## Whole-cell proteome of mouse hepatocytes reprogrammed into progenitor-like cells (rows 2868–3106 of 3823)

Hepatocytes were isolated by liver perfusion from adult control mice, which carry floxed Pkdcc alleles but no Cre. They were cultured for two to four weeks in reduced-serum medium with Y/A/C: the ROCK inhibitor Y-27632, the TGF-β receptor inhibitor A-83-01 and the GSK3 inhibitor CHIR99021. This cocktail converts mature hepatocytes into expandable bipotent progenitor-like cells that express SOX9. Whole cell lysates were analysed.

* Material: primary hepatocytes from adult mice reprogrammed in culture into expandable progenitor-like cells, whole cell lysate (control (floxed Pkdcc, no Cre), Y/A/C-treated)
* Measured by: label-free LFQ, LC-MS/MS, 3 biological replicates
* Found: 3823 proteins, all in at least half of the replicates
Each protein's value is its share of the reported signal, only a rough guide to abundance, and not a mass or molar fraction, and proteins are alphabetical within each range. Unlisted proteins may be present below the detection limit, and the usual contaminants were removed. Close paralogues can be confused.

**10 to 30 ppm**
* Phosphatidylserine lipase ABHD16A (Abhd16a)
* Mitochondrial inner membrane m-AAA protease component AFG3L1 (Afg3l1)
* 1-acyl-sn-glycerol-3-phosphate acyltransferase gamma (Agpat3)
* Ferroptosis suppressor protein 1 (Aifm2)
* RAC-alpha serine/threonine-protein kinase (Akt1)
* Dol-P-Glc:Glc(2)Man(9)GlcNAc(2)-PP-Dol alpha-1,2-glucosyltransferase (Alg10b)
* Ankyrin repeat domain-containing protein 17 (Ankrd17)
* AP-1 complex subunit sigma-1A (Ap1s1)
* DCC-interacting protein 13-alpha (Appl1)
* Rho GTPase-activating protein 35 (Arhgap35)
* ADP-ribosylation factor-like protein 6 (Arl6)
* Attractin (Atrn)
* Tyrosine-protein kinase BAZ1B (Baz1b)
* Mitochondrial chaperone BCS1 (Bcs1l)
* Biogenesis of lysosome-related organelles complex 1 subunit 1 (Bloc1s1)
* Biogenesis of lysosome-related organelles complex 1 subunit 3 (Bloc1s3)
* Bromodomain-containing protein 4 (Brd4/Brd3)
* ADP-ribosyl cyclase/cyclic ADP-ribose hydrolase 2 (Bst1)
* Protein BUD31 homolog (Bud31)
* Cell adhesion molecule 1 (Cadm1)
* Calcium/calmodulin-dependent protein kinase type II subunit gamma (Camk2g/Camk2b)
* Coiled-coil domain-containing protein 6 (Ccdc6)
* G1/S-specific cyclin-D1 (Ccnd1)
* Cell division cycle protein 16 homolog (Cdc16)
* Cell division cycle protein 23 homolog (Cdc23)
* Cadherin-17 (Cdh17)
* CDK5 regulatory subunit-associated protein 3 (Cdk5rap3)
* Centrosomal protein of 170 kDa (Cep170)
* Ceramide synthase 6 (Cers6)
* Small ribosomal subunit protein mS37 (Chchd1)
* Coiled-coil-helix-coiled-coil-helix domain containing 10 (Chchd10)
* Choline/ethanolamine kinase (Chkb)
* Charged multivesicular body protein 2a (Chmp2a)
* Carboxymethylenebutenolidase homolog (Cmbl)
* CCR4-NOT transcription complex subunit 3 (Cnot3)
* Conserved oligomeric Golgi complex subunit 5 (Cog5)
* COMM domain-containing protein 4 (Commd4)
* Cleavage and polyadenylation specificity factor subunit 1 (Cpsf1)
* Quinone oxidoreductase-like protein 2 (Cryzl2)
* Casein kinase I isoform delta (Csnk1d/Csnk1e)
* Cullin-4A (Cul4a)
* Copper homeostasis protein cutC homolog (Cutc)
* Cytochrome P450 2E1 (Cyp2e1)
* Leukotriene-B4 omega-hydroxylase 3 (Cyp4f14)
* DDB1- and CUL4-associated factor 7 (Dcaf7)
* Probable ATP-dependent RNA helicase DDX41 (Ddx41)
* Mitochondrial import inner membrane translocase subunit TIM14 (Dnajc19)
* Dysbindin (Dtnbp1)
* Ephrin-B1 (Efnb1)
* Ecotropic viral integration site 5 protein (Evi5)
* Exosome complex component RRP41 (Exosc4)
* Exosome complex component RRP43 (Exosc8)
* Exosome complex component RRP45 (Exosc9)
* Oxaloacetate tautomerase FAHD1, mitochondrial (Fahd1)
* Protein FAM210A (Fam210a)
* Fructose-1,6-bisphosphatase 1 (Fbp1)
* F-BAR domain only protein 2 (Fcho2)
* Adrenodoxin, mitochondrial (Fdx1)
* FK506-binding protein 15 (Fkbp15)
* Dimethylaniline monooxygenase [N-oxide-forming] 2 (Fmo2)
* Fucose mutarotase (Fuom)
* RNA-binding protein FXR2 (Fxr2)
* Neutral alpha-glucosidase C (Ganc)
* GRIP and coiled-coil domain-containing protein 2 (Gcc2)
* GTPase IMAP family member GIMD1 (Gimd1)
* Guanine nucleotide-binding protein subunit alpha-13 (Gna13)
* Guanine nucleotide-binding protein G(i) subunit alpha-1 (Gnai1)
* Golgin subfamily A member 3 (Golga3)
* Golgi SNAP receptor complex member 1 (Gosr1)
* Glutamate-rich WD repeat-containing protein 1 (Grwd1)
* Guanylate kinase (Guk1)
* Haloacid dehalogenase-like hydrolase domain-containing 5 (Hdhd5)
* Heparan sulfate 2-O-sulfotransferase 1 (Hs2st1)
* Heat shock factor-binding protein 1 (Hsbp1)
* Hsp70-binding protein 1 (Hspbp1)
* Immunoglobulin superfamily member 8 (Igsf8)
* Inositol polyphosphate 1-phosphatase (Inpp1)
* Integrator complex subunit 3 (Ints3)
* Interleukin-1 receptor-associated kinase 4 (Irak4)
* Uncharacterized protein KIAA1671 (Kiaa1671)
* Kinesin-like protein KIF3B (Kif3b)
* Kinesin light chain 1 (Klc1)
* EKC/KEOPS complex subunit Lage3 (Lage3)
* Lethal(2) giant larvae protein homolog 1 (Llgl1)
* Leucine-rich repeat-containing protein 58 (Lrrc58)
* Lipolysis-stimulated lipoprotein receptor (Lsr)
* Mitotic spindle assembly checkpoint protein MAD1 (Mad1l1)
* Mannosyl-oligosaccharide 1,2-alpha-mannosidase IB (Man1a2)
* Microtubule-associated protein 1 light chain 3 beta (Map1lc3b/Map1lc3a)
* MAP kinase-activated protein kinase 2 (Mapkapk2)
* Multiple coagulation factor deficiency protein 2 homolog (Mcfd2)
* DNA replication licensing factor MCM7 (Mcm7)
* Magnesium-dependent phosphatase 1 (Mdp1)
* Target of rapamycin complex subunit LST8 (Mlst8)
* Large ribosomal subunit protein uL10m (Mrpl10)
* Large ribosomal subunit protein uL16m (Mrpl16)
* Large ribosomal subunit protein uL2m (Mrpl2)
* Large ribosomal subunit protein bL33m (Mrpl33)
* Large ribosomal subunit protein mL43 (Mrpl43)
* Large ribosomal subunit protein mL44 (Mrpl44)
* Small ribosomal subunit protein uS10m (Mrps10)
* Small ribosomal subunit protein mS33 (Mrps33)
* Myocardin-related transcription factor B (Mrtfb)
* Unconventional myosin-Va (Myo5a)
* Unconventional myosin-VIIa (Myo7a)
* N-alpha-acetyltransferase 10 (Naa10)
* N-alpha-acetyltransferase 35, NatC auxiliary subunit (Naa35)
* Gamma-soluble NSF attachment protein (Napg)
* Asparaginyl-tRNA synthetase (Nars2)
* NADH dehydrogenase [ubiquinone] 1 alpha subcomplex subunit 11 (Ndufa11)
* NADH dehydrogenase [ubiquinone] 1 beta subcomplex subunit 4 (Ndufb4)
* Serine/threonine-protein kinase Nek9 (Nek9)
* Neudesin (Nenf)
* Nestin (Nes)
* Nuclear factor 1 B-type (Nfib)
* Beta-nerve growth factor (Ngf)
* MKI67 FHA domain-interacting nucleolar phosphoprotein (Nifk)
* Nucleolar and coiled-body phosphoprotein 1 (Nolc1)
* Neurogenic locus notch homolog protein 2 (Notch2)
* N-acetylneuraminate lyase (Npl)
* Diphosphoinositol polyphosphate phosphohydrolase 1 (Nudt3)
* Nuclear pore complex protein Nup153 (Nup153)
* Nucleoporin Nup37 (Nup37)
* Nucleoporin p58/p45 (Nup58)
* Olfactomedin-like protein 2A (Olfml2a)
* Oxysterol-binding protein-related protein 11 (Osbpl11)
* Esterase OVCA2 (Ovca2)
* Oxidoreductase NAD-binding domain-containing protein 1 (Oxnad1)
* 3-oxoacyl-[acyl-carrier-protein] synthase, mitochondrial (Oxsm)
* Protein kinase C and casein kinase II substrate protein 3 (Pacsin3)
* Serine/threonine-protein kinase PAK 4 (Pak4)
* Peroxisomal biogenesis factor 19 (Pex19)
* Profilin-2 (Pfn2)
* Phosphatase and actin regulator 4 (Phactr4)
* PHD finger protein 6 (Phf6)
* GPI-anchor transamidase component PIGT (Pigt)
* PIH1 domain-containing protein 1 (Pih1d1)
* Phosphatidylinositol 3-kinase catalytic subunit type 3 (Pik3c3)
* Phosphoinositide 3-kinase regulatory subunit 4 (Pik3r4)
* Peptidyl-prolyl cis-trans isomerase NIMA-interacting 4 (Pin4)
* Type 1 phosphatidylinositol 4,5-bisphosphate 4-phosphatase (Pip4p1)
* Pleckstrin homology domain-containing family F member 1 (Plekhf1)
* Phospholipid phosphatase 3 (Plpp3)
* Phospholipid scramblase 1 (Plscr1)
* Polymerase delta-interacting protein 3 (Poldip3)
* Peptidyl-prolyl cis-trans isomerase C (Ppic)
* Serine/threonine-protein phosphatase 2A 56 kDa regulatory subunit epsilon isoform (Ppp2r5e)
* Lysosomal thioesterase PPT2 (Ppt2)
* Pre-mRNA-splicing factor 38A (Prpf38a)
* Pre-mRNA-splicing factor 38B (Prpf38b)
* Protein PRRC2A (Prrc2a)
* Prostamide/prostaglandin F synthase (Prxl2b)
* Proteasome assembly chaperone 3 (Psmg3)
* Proteasome assembly chaperone 4 (Psmg4)
* Protein tyrosine phosphatase type IVA 2 (Ptp4a2/Ptp4a1)
* Phosphatidylglycerophosphatase and protein-tyrosine phosphatase 1 (Ptpmt1)
* Receptor-type tyrosine-protein phosphatase gamma (Ptprg)
* Pumilio homolog 2 (Pum2)
* Pseudouridylate synthase 1 homolog (Pus1)
* tRNA pseudouridine synthase-like 1 (Pusl1)
* Partner of Y14 and mago (Pym1)
* Ras-related protein Rab-31 (Rab31/Rab22a)
* Ras-related protein Rab-5B (Rab5b)
* Double-strand-break repair protein rad21 homolog (Rad21)
* UV excision repair protein RAD23 homolog A (Rad23a)
* Ras-related protein Ral-A (Rala)
* Ras-related protein Rap-2b (Rap2b/Rap2c/Rap2a)
* RNA-binding protein 15 (Rbm15)
* RNA-binding protein 42 (Rbm42)
* Receptor expression-enhancing protein 6 (Reep6)
* Riboflavin kinase (Rfk)
* E3 ubiquitin-protein ligase RNF114 (Rnf114)
* E3 ubiquitin-protein ligase RING2 (Rnf2)
* E3 ubiquitin-protein ligase RNF213 (Rnf213)
* RING-box protein 2 (Rnf7)
* Ras-related protein R-Ras (Rras)
* RWD domain-containing protein 4 (Rwdd4)
* Stearoyl-CoA desaturase 2 (Scd2/Scd3/Scd1)
* Protein SCO2 homolog, mitochondrial (Sco2)
* Syndecan-1 (Sdc1)
* Serine hydrolase-like protein (Serhl)
* Histone-lysine N-methyltransferase SETD7 (Setd7)
* SH3 domain-binding glutamic acid-rich-like protein 2 (Sh3bgrl2)
* Paired amphipathic helix protein Sin3a (Sin3a)
* Solute carrier family 12 member 7 (Slc12a7)
* Solute carrier family 25 member 16 (Slc25a16)
* Kidney mitochondrial carrier protein 1 (Slc25a30)
* Long-chain fatty acid transport protein 1 (Slc27a1)
* Sphingomyelin phosphodiesterase 2 (Smpd2)
* Synaptosomal-associated protein 23 (Snap23)
* Beta-1-syntrophin (Sntb1)
* Sorting nexin-9 (Snx9)
* SPARC (Sparc)
* Mitochondrial inner membrane m-AAA protease component paraplegin (Spg7)
* Steroid receptor RNA activator 1 (Sra1)
* SRSF protein kinase 1 (Srpk1)
* RNA polymerase II subunit A C-terminal domain phosphatase SSU72 (Ssu72)
* Cohesin subunit SA-2 (Stag2)
* Double-stranded RNA-binding protein Staufen homolog 1 (Stau1)
* Syntaxin-5 (Stx5)
* Surfeit locus protein 1 (Surf1)
* Synaptojanin-2-binding protein (Synj2bp)
* SUZ RNA-binding domain-containing (Szrd1)
* TBC1 domain family member 13 (Tbc1d13)
* Tubulin-specific chaperone C (Tbcc)
* THO complex subunit 3 (Thoc3)
* Thiamine-triphosphatase (Thtpa)
* Transmembrane 9 superfamily member 1 (Tm9sf1)
* Transmembrane protein 126A (Tmem126a)
* Transmembrane protein 160 (Tmem160)
* Transmembrane protein 214 (Tmem214)
* Transmembrane protein 254 (Tmem254)
* Tropomodulin-1 (Tmod1)
* Thioredoxin-related transmembrane protein 2 (Tmx2)
* TOM1-like protein 2 (Tom1l2)
* Torsin-1A-interacting protein 2 (Tor1aip2)
* TP53-binding protein 1 (Tp53bp1)
* Translocating chain-associated membrane protein 1 (Tram1)
* Trappc8
* TP53-regulated inhibitor of apoptosis 1 (Triap1)
* Speckle targeted PIP5K1A-regulated poly(A) polymerase (Tut1)
* Ubiquitin domain-containing protein UBFD1 (Ubfd1)
* Protein unc-119 homolog B (Unc119b)
* Protein unc-45 homolog A (Unc45a)
* Ubiquinol-cytochrome c reductase complex assembly factor 1 (Uqcc1)
* Ubiquitin carboxyl-terminal hydrolase 8 (Usp8)
* UDP-glucuronic acid decarboxylase 1 (Uxs1)
* Vacuolar protein sorting-associated protein 11 homolog (Vps11)
* WD repeat-containing protein 91 (Wdr91)
* WD repeat domain phosphoinositide-interacting protein 2 (Wipi2)
* Xaa-Pro aminopeptidase 3 (Xpnpep3)
* Y-box-binding protein 3 (Ybx3)
* Protein YIF1A (Yif1a)
* Protein YIF1B (Yif1b)
* Zinc finger CCCH domain-containing protein 14 (Zc3h14)
* AN1-type zinc finger protein 6 (Zfand6)
* Zinc finger FYVE domain-containing protein 1 (Zfyve1)
* Zinc finger protein 22 (Znf22)
* Cytoplasmic 60S subunit biogenesis factor ZNF622 (Znf622)